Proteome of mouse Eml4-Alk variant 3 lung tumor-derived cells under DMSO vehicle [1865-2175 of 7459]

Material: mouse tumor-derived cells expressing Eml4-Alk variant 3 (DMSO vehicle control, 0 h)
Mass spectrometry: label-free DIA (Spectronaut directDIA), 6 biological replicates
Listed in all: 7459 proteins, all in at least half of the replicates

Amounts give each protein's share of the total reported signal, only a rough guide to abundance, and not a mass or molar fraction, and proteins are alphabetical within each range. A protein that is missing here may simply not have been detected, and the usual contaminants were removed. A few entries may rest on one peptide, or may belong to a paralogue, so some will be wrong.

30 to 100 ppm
Aak1
Abhd12
Abhd14b
Acad10
Actr10
Actr5
Acy1
Ada
Adissp
Adnp
Afg2a
Ahnak2
Akap8
Akr7a2
Akt1
Alg5
Anln
Anxa11
Apoo
Aqr
Arfgap1
Arglu1
Arhgef7
Arih1
Atad1
Atp5if1
Atp5mj
Atp5mk
Atp6v1e1
Atxn2
Bag2
Bcat2
Bccip
Bcl7c
Brd2
Brd4
Brk1
Ca5b
Cactin
Calr4
Cast
Ccdc22
Cdc42bpb
Cetn2
Cfap20
Cggbp1
Chmp1a
Clint1
Cnn2
Coa3
Cog4
Cog6
Commd2
Cpd
Cpsf1
Cpsf2
Cpt1a
Csk
Csnk1a1
Csnk1d
Cst3
Ctsa
Cul4a
Cul5
Cwc15
Cyp20a1
Cyp2c40
Cyp2s1
Cystm1
Dab2
Dctn3
Dctn4
Ddx18
Derl1
Dhodh
Dlgap4
Dnajc8
Dpm3
Dr1
Dsp
Echdc2
Eif1
Eif1a
Eif2b1
Elac2
Elmo2
Eml2
Enoph1
Eps8l3
Esyt2
Exosc10
Exosc6
Exosc9
F11r
Fam98b
Fbxl22
Fgd6
Fis1
Fndc3b
Gba1
Gcsh
Gm21992
Gnl3
Gramd4
Gsk3b
Gtpbp1
Gtpbp4
H1-2
H2-L
Hexb
Hgh1
Hgs
Hic2
Higd1a
Hras
Hypk
Impdh1
Inf2
Isca1
Ist1
Junb
Kdm1a
Kpna1
Kpna4
Ktn1
Lamtor5
Lancl1
Ldlr
Letm1
Llgl1
Lpcat1
Lrrc47
Lsm1
Lsm7
Lyar
Magt1
Manf
Map1s
Map2k6
Mcl1
Mesd
Metap2
Mix23
Mogs
Mpdu1
Mpst
Mrpl11
Mrpl18
Mrpl24
Mrpl3
Mrpl50
Mrps10
Mrps2
Mrps28
Mta3
Mthfd2
Myo1b
Myo1e
Nat10
Ncaph2
Nck1
Nck2
Nckap1
Ncln
Ndufa12
Ndufa13
Ndufaf2
Ndufb3
Ndufb4
Ndufb5
Ndufs4
Nectin2
Nek6
Nek7
Nelfb
Nemf
Nfs1
Nit2
Nmral1
Nol10
Nsf
Nubp2
Nucks1
Nudt5
Nudt9
Nufip2
Nup153
Nup160
Nup54
Nxt1
Oas1b
Ociad1
Osbpl10
Padi2
Pak1ip1
Pbk
Pcmt1
Pcyox1
Pdcd10
Pelp1
Pfkl
Pfkm
Pigs
Pin4
Pitpnb
Pitrm1
Plscr1
Pmm1
Pnn
Pola1
Pold1
Pole3
Polr2h
Polr2i
Ppfibp1
Ppil1
Ppp3cb
Ppp4r1
Ppp6c
Prkca
Prl2c2
Prpsap2
Psmg2
Ptpn11
Pum1
Pum2
Pym1
Q8WUR0 Protein C19orf12 homolog
Qtrt1
Rab13
Rabif
Racgap1
Rap1a
Rbbp9
Rbis
Rbm17
Rbm5
Rbms1
Rbpj
Rfk
Rheb
Rhot1
Ripk3
Rnf181
Rpap3
Rpe
Rraga
RtcA
Rtf1
Rtn3
Safb2
Scd1
Scpep1
Sec11a
Sec23a
Secisbp2
Sf3a2
Sfr1
Sfxn3
Sgpl1
Shc1
Slc12a4
Slc1a5
Slc30a7
Slc38a2
Smad2
Snrpb2
Snx2
Soat1
Spats2
Specc1
Sptlc1
Sra1
Srp9
Srpra
Srsf5
Stard10
Strip1
Strn3
Stxbp3
Stxbp6
Suds3
Supt4h1a/Supt4h1b
Tbrg4
Thoc3
Timm8b
Tmem165
Tmem167a
Tmem63a
Tmem65
Tmx2
Tnip1
Tns3
Tpp1
Trmt61a
Ttc1
U2surp
Ubap2
Ube2r2
Ube2t
Ube2v1
Ubl4a
Ubxn4
Uqcrh
Vamp3
Wdr70
Xrcc1
Yes1
Zbed5
Znf326
Zpr1